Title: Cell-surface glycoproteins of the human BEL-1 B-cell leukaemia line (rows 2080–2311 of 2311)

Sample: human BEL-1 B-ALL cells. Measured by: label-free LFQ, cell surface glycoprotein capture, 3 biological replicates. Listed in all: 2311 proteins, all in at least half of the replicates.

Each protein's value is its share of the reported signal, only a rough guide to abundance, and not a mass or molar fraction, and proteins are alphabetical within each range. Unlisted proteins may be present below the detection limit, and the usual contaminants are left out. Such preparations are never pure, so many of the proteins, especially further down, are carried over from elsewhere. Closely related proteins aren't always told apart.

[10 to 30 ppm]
- Dolichyl pyrophosphate Man9GlcNAc2 alpha-1,3-glucosyltransferase (ALG6)
- Sarcoplasmic/endoplasmic reticulum calcium ATPase 3 (ATP2A3)
- ATP synthase F(1) complex subunit delta, mitochondrial (ATP5F1D)
- Dual E2 ubiquitin-conjugating enzyme/E3 ubiquitin-protein ligase BIRC6 (BIRC6)
- Calpain small subunit 1 (CAPNS1)
- Cell division cycle protein 27 homolog (CDC27)
- Cell surface hyaluronidase CEMIP2 (CEMIP2)
- Chromodomain-helicase-DNA-binding protein 1-like (CHD1L)
- CLIP-associating protein 2 (CLASP2)
- Catenin alpha-1 (CTNNA1)
- Disheveled-associated activator of morphogenesis 1 (DAAM1)
- Diacylglycerol lipase-beta (DAGLB)
- Developmentally-regulated GTP-binding protein 2 (DRG2)
- Eukaryotic translation initiation factor 3 subunit H (EIF3H)
- Serine protease FAM111B (FAM111B)
- Fanconi anemia group D2 protein (FANCD2)
- Immunoglobulin mu Fc receptor (FCMR)
- Elongation factor G, mitochondrial (GFM1)
- GPI-anchor transamidase component GPAA1 (GPAA1)
- HEAT repeat-containing protein 3 (HEATR3)
- Beta-hexosaminidase subunit beta (HEXB)
- U3 small nucleolar ribonucleoprotein protein IMP4 (IMP4)
- Integrator complex subunit 5 (INTS5)
- Lysine-specific histone demethylase 1A (KDM1A)
- La-related protein 4 (LARP4)
- Lymphocyte transmembrane adapter 1 (LAX1)
- Lipid droplet-associated hydrolase (LDAH)
- Menin (MEN1)
- Mis18-binding protein 1 (MIS18BP1)
- Protein MON2 homolog (MON2)
- Large ribosomal subunit protein bL27m (MRPL27)
- Small ribosomal subunit protein mS40 (MRPS18B)
- Asparaginyl-tRNA synthetase (NARS2)
- Nuclear autoantigenic sperm protein (NASP)
- Nuclear RNA export factor 1 (NXF1)
- Protein PAT1 homolog 1 (PATL1)
- Polyribonucleotide nucleotidyltransferase 1, mitochondrial (PNPT1)
- Phostensin (PPP1R18)
- Ras-related protein Rab-22A (RAB22A)
- Ras-related C3 botulinum toxin substrate 1 (RAC1)
- Retinol dehydrogenase 11 (RDH11)
- Ribosome production factor 2 homolog (RPF2)
- Sec1 family domain-containing protein 1 (SCFD1)
- Splicing factor 1 (SF1)
- Solute carrier family 45 member 4 (SLC45A4)
- SAFB-like transcription modulator (SLTM)
- 28S rRNA (uridine-N(3))-methyltransferase (SPOUT1)
- Splicing regulatory glutamine/lysine-rich protein 1 (SREK1)
- Signal recognition particle subunit SRP54 (SRP54)
- Lupus La protein (SSB)
- Single-stranded DNA-binding protein, mitochondrial (SSBP1)
- SUN domain-containing protein 1 (SUN1)
- TBC1 domain family member 22A (TBC1D22A)
- THO complex subunit 6 (THOC6)
- Transmembrane protein 201 (TMEM201)
- UDP-glucuronic acid decarboxylase 1 (UXS1)

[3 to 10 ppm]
- Golgi resident protein GCP60 (ACBD3)
- Peroxisomal acyl-coenzyme A oxidase 1 (ACOX1)
- Malonate--CoA ligase ACSF3, mitochondrial (ACSF3)
- Adhesion G protein-coupled receptor L1 (ADGRL1)
- Alpha-1,3/1,6-mannosyltransferase ALG2 (ALG2)
- Anaphase-promoting complex subunit 7 (ANAPC7)
- Apoptotic protease-activating factor 1 (APAF1)
- ADP-ribosylation factor GTPase-activating protein 2 (ARFGAP2)
- Rho GTPase-activating protein 15 (ARHGAP15)
- Rho GTPase-activating protein 17 (ARHGAP17)
- Cysteine protease ATG4B (ATG4B)
- ATP synthase F(0) complex subunit f, mitochondrial (ATP5MF)
- ATP synthase peripheral stalk subunit d, mitochondrial (ATP5PD)
- Apoptosis regulator BAX (BAX)
- Bromodomain adjacent to zinc finger domain protein 2A (BAZ2A)
- Mitochondrial chaperone BCS1 (BCS1L)
- BH3-interacting domain death agonist (BID)
- Bromodomain-containing protein 1 (BRD1)
- Ribosome biogenesis protein BRX1 homolog (BRIX1)
- Protein Njmu-R1 (C17orf75)
- C2 domain-containing protein 5 (C2CD5)
- UPF0488 protein C8orf33 (C8orf33)
- Cell adhesion molecule 1 (CADM1)
- Programmed cell death 1 ligand 1 (CD274)
- CDKN2A-interacting protein (CDKN2AIP)
- Chromodomain-helicase-DNA-binding protein 7 (CHD7)
- Chromatin target of PRMT1 protein (CHTOP)
- Cytosolic iron-sulfur assembly component 2B (CIAO2B)
- Protein CIP2A (CIP2A)
- CDGSH iron-sulfur domain-containing protein 1 (CISD1)
- Cytoskeleton-associated protein 4 (CKAP4)
- C-type lectin domain family 2 member D (CLEC2D)
- Metal transporter CNNM2 (CNNM2)
- CCR4-NOT transcription complex subunit 10 (CNOT10)
- CCR4-NOT transcription complex subunit 2 (CNOT2)
- Protein canopy homolog 3 (CNPY3)
- Contactin-1 (CNTN1)
- Oxygen-dependent coproporphyrinogen-III oxidase, mitochondrial (CPOX)
- Crk-like protein (CRKL)
- RNA polymerase II subunit A C-terminal domain phosphatase (CTDP1)
- Cullin-4B (CUL4B)
- CWF19-like protein 1 (CWF19L1)
- CXXC-type zinc finger protein 1 (CXXC1)
- Cytochrome b-245 light chain (CYBA)
- CYFIP-related Rac1 interactor A (CYRIA)
- Dynactin subunit 5 (DCTN5)
- ATP-dependent RNA helicase DDX42 (DDX42)
- Diacylglycerol kinase delta (DGKD)
- DNA methyltransferase 1-associated protein 1 (DMAP1)
- Denticleless protein homolog (DTL)
- Histone-lysine N-methyltransferase EHMT2 (EHMT2)
- Very long chain fatty acid elongase 1 (ELOVL1)
- ER membrane protein complex subunit 3 (EMC3)
- Endoplasmic reticulum lectin 1 (ERLEC1)
- RNA-binding protein EWS (EWSR1)
- Proteinase-activated receptor 4 (F2RL3)
- Protein FAM76B (FAM76B)
- Protein FAM8A1 (FAM8A1)
- FAST kinase domain-containing protein 1, mitochondrial (FASTKD1)
- Peptidyl-prolyl cis-trans isomerase FKBP5 (FKBP5)
- Far upstream element-binding protein 3 (FUBP3)
- Alpha-(1,6)-fucosyltransferase (FUT8)
- GRB2-associated-binding protein 2 (GAB2)
- Gamma-glutamylcyclotransferase (GGCT)
- Beta-galactosidase (GLB1)
- G-rich sequence factor 1 (GRSF1)
- GDH/6PGL endoplasmic bifunctional protein (H6PD)
- Histidine ammonia-lyase (HAL)
- Interleukin-27 receptor subunit alpha (IL27RA)
- Integrator complex subunit 12 (INTS12)
- IQ motif and SEC7 domain-containing protein 1 (IQSEC1)
- Interleukin-1 receptor-associated kinase 1 (IRAK1)
- Uncharacterized protein KIAA2013 (KIAA2013)
- La-related protein 4B (LARP4B)
- Lethal(2) giant larvae protein homolog 1 (LLGL1)
- Low-density lipoprotein receptor-related protein 6 (LRP6)
- MAP7 domain-containing protein 1 (MAP7D1)
- E3 ubiquitin-protein ligase MARCHF5 (MARCHF5)
- Mitochondrial antiviral-signaling protein (MAVS)
- Mediator of RNA polymerase II transcription subunit 1 (MED1)
- Myocyte-specific enhancer factor 2D (MEF2D)
- Myeloid leukemia factor 2 (MLF2)
- Matrix metalloproteinase-14 (MMP14)
- Mannose-P-dolichol utilization defect 1 protein (MPDU1)
- Small ribosomal subunit protein uS14m (MRPS14)
- Large ribosomal subunit protein mL66 (MRPS18A)
- Small ribosomal subunit protein mS26 (MRPS26)
- Protein misato homolog 1 (MSTO1)
- Interferon-induced GTP-binding protein Mx1 (MX1)
- Interferon-induced GTP-binding protein Mx2 (MX2)
- Unconventional myosin-Ib (MYO1B)
- Unconventional myosin-Ic (MYO1C)
- N-alpha-acetyltransferase 15, NatA auxiliary subunit (NAA15)
- Condensin-2 complex subunit D3 (NCAPD3)
- Protein NipSnap homolog 3A (NIPSNAP3A)
- 60S ribosomal export protein NMD3 (NMD3)
- Nucleoplasmin-3 (NPM3)
- 5'-nucleotidase domain-containing protein 2 (NT5DC2)
- Nuclear pore complex protein Nup50 (NUP50)
- Protein OS-9 (OS9)
- 4'-phosphopantetheine phosphatase (PANK4)
- Protocadherin-12 (PCDH12)
- Choline-phosphate cytidylyltransferase A (PCYT1A/PCYT1B)
- Peroxisomal membrane protein 11B (PEX11B)
- Phosphoacetylglucosamine mutase (PGM3)
- Plakophilin-1 (PKP1)
- Plectin (PLEC)
- Pleckstrin homology domain-containing family A member 2 (PLEKHA2)
- Patatin-like phospholipase domain-containing protein 6 (PNPLA6)
- GDP-fucose protein O-fucosyltransferase 1 (POFUT1)
- DNA-directed RNA polymerases I and III subunit RPAC1 (POLR1C)
- DNA-directed RNA polymerase I subunit RPA34 (POLR1G)
- Amidophosphoribosyltransferase (PPAT)
- Serine/threonine-protein phosphatase 4 regulatory subunit 1 (PPP4R1)
- Guanine nucleotide-exchange factor SEC12 (PREB)
- Proteasome subunit beta type-1 (PSMB1)
- 26S proteasome non-ATPase regulatory subunit 4 (PSMD4)
- Ras-related protein Rab-5B (RAB5B)
- Retinoic acid-induced protein 1 (RAI1)
- Ras-related protein Ral-A (RALA)
- Rap guanine nucleotide exchange factor 6 (RAPGEF6)
- RNA-binding motif protein, X-linked 2 (RBMX2)
- Rapamycin-insensitive companion of mTOR (RICTOR)
- Protein XRP2 (RP2)
- Mitochondrial mRNA pseudouridine synthase RPUSD3 (RPUSD3)
- Ribosome-binding protein 1 (RRBP1)
- U3 small nucleolar RNA-interacting protein 2 (RRP9)
- U4/U6.U5 tri-snRNP-associated protein 1 (SART1)
- P-selectin glycoprotein ligand 1 (SELPLG)
- Histone-lysine N-methyltransferase SETD1A (SETD1A)
- Solute carrier family 15 member 4 (SLC15A4)
- Peroxisomal membrane protein PMP34 (SLC25A17)
- Solute carrier family 2, facilitated glucose transporter member 9 (SLC2A9)
- Adenosine 3'-phospho 5'-phosphosulfate transporter 1 (SLC35B2)
- SWI/SNF-related matrix-associated actin-dependent regulator of chromatin subfamily A-like protein 1 (SMARCAL1)
- Transcription factor Sp1 (SP1)
- Sequestosome-1 (SQSTM1)
- Inactive C-alpha-formylglycine-generating enzyme 2 (SUMF2)
- Sushi domain-containing protein 3 (SUSD3)
- Serine/threonine-protein kinase TAO3 (TAOK3)
- THO complex subunit 5 (THOC5)
- Thymocyte nuclear protein 1 (THYN1)
- Complex I assembly factor TIMMDC1, mitochondrial (TIMMDC1)
- Transmembrane 9 superfamily member 2 (TM9SF2)
- Transmembrane protein 70, mitochondrial (TMEM70)
- Transmembrane and immunoglobulin domain-containing protein 2 (TMIGD2)
- Target of EGR1 protein 1 (TOE1)
- Trafficking protein particle complex subunit 8 (TRAPPC8)
- Translin (TSN)
- Tetratricopeptide repeat protein 7A (TTC7A)
- Thioredoxin domain-containing protein 12 (TXNDC12)
- Thioredoxin-interacting protein (TXNIP)
- Thioredoxin-like protein 1 (TXNL1)
- Ubiquitin-like domain-containing CTD phosphatase 1 (UBLCP1)
- Ubiquitin carboxyl-terminal hydrolase isozyme L5 (UCHL5)
- U3 small nucleolar RNA-associated protein 4 homolog (UTP4)
- Synaptic vesicle membrane protein VAT-1 homolog (VAT1)
- Deubiquitinating protein VCPIP1 (VCPIP1)
- Actin-binding protein WASF2 (WASF2)
- WD repeat-containing protein 43 (WDR43)
- Serine/threonine-protein kinase WNK1 (WNK1)
- Zinc finger CCCH domain-containing protein 7B (ZC3H7B)
- Zinc finger C3HC-type protein 1 (ZC3HC1)
- Palmitoyltransferase ZDHHC5 (ZDHHC5)
- Zinc finger protein 121 (ZNF121)
- Zinc finger protein 217 (ZNF217)
- Zinc finger protein 316 (ZNF316)
- Zinc finger protein 579 (ZNF579)
- Zinc finger protein 592 (ZNF592)
- Zinc finger protein 687 (ZNF687)
- Zinc finger protein 770 (ZNF770)

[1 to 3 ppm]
- Histone-lysine N-methyltransferase EHMT1 (EHMT1)
- Inward rectifier potassium channel 2 (KCNJ2)
- Cytosolic purine 5'-nucleotidase (NT5C2)
- Beta-galactoside alpha-2,6-sialyltransferase 1 (ST6GAL1)
- Vacuolar protein sorting-associated protein 37B (VPS37B)